Bid – BH3-interacting domain death agonist in Rattus norvegicus

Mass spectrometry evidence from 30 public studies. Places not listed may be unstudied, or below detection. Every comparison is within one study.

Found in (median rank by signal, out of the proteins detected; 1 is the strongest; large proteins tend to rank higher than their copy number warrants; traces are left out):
spleen — #660 of 2600 (1 study)
NR8383 macrophages — #500 of 1300 (1 study)
thymus — #1100 of 3800 (1 study)
cardiomyocytes — #1400 of 4000 (1 study)
NR8383 cells — #1400 of 3700 (2 studies, 430 to 2300)
spinal cord — #2200 of 7100 (1 study)
liver — #1700 of 3700 (7 studies, 1400 to 2400)
kidney — #2900 of 7600 (2 studies, 2700 to 3200)
cortical neurons — #2400 of 4700 (1 study)
cultured neuronal cells — #3400 of 6300 (1 study)
PC12 cells — #2700 of 3900 (1 study)
cerebellar white matter — #3200 of 4900 (1 study)
frontal cortex — #3100 of 4800 (1 study)
bone marrow mesenchymal stromal cells — #4200 of 7300 (1 study)
kidney tubules — #4100 of 5900 (1 study)
neurointermediate lobe of pituitary — #4500 of 7000 (1 study)
heart primordium — #4600 of 7200 (1 study)
hippocampus — #5100 of 8500 (2 studies, 4700 to 5500)

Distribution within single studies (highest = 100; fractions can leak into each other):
spleen 100, liver 26, kidney 9, lung 9, down to brain 4
angiotumoroids 100, tumor cell spheroids 77, microvascular fragment spheroids 36

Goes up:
angiotumoroid (tumor cells plus microvascular fragments) vs microvascular fragment spheroid, in angiotumoroids of primary rat breast tumor cells co-cultured with adipose-derived microvascular fragments in low-attachment culture vs spheroids of rat adipose-derived microvascular fragments grown in low-attachment culture: 2.8-fold (n=4)
3 h after oleic acid vs before treatment, in lung tissue of rats: 1.9-fold (n=3)

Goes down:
bronchopulmonary dysplasia model with vehicle vs sham, in lungs of neonatal rats: quantified only in Sham (n=6)
ATG5 knockout vs wild type, in rat PC12 cells (total cell lysate): 1.7-fold (n=3)

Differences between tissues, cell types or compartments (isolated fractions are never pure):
cytoplasm vs total lysate, in Rattus norvegicus INS-1E cells: 4.5-fold higher (n=3)